# Plasmodium falciparum PF3D7_0505200 – Actin-like protein, putative

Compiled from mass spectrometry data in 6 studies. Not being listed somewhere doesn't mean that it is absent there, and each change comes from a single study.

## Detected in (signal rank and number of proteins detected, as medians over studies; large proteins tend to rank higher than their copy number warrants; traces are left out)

* stage V gametocytes: rank 430 of 2300 (1 study)
* gametocytes: rank 860 of 4300 (1 study)
* asexual blood stage (Plasmodium falciparum with Homo sapiens): rank 1200 of 5900 (1 study)
* cultured cells: rank 1000 of 3800 (2 studies, 810 to 1300)
* cultured cells (Plasmodium falciparum with Homo sapiens): rank 1700 of 2500 (1 study)

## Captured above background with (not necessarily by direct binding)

* GFP-trap pull-downs from nuclear extract of mixed-stage asexual Plasmodium falciparum 3D7 parasites; PHD2-GFP pull-down vs control beads: 6.4-fold (n=4)
* GFP-trap pull-downs from nuclear extract of mixed-stage asexual Plasmodium falciparum 3D7 parasites; BDP1-GFP pull-down vs control beads: 7.3-fold (n=4)
* GFP-trap pull-downs from nuclear extract of mixed-stage asexual Plasmodium falciparum 3D7 parasites; PF3D7_0306100-GFP pull-down vs control beads: 23-fold (n=4)
* GFP-trap pull-downs from nuclear extract of mixed-stage asexual Plasmodium falciparum 3D7 parasites; PF3D7_1225200-GFP pull-down vs control beads: 9.3-fold (n=4); this study has 2 more such comparisons